# Salmo salar ckm2, creatine kinase

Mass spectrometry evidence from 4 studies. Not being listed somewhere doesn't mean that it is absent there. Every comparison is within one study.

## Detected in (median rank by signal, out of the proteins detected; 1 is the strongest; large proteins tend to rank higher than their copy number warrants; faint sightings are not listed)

* foodcrust: #16 of 190 (1 study)
* medulla oblongata: #150 of 9100 (1 study)
* optic tectum: #150 of 9400 (1 study)
* telencephalon: #190 of 9700 (1 study)
* pituitary gland: #190 of 9400 (1 study)
* cerebellum: #210 of 9300 (1 study)
* blood serum: #74 of 440 (1 study)
* blood plasma: #200 of 370 (1 study)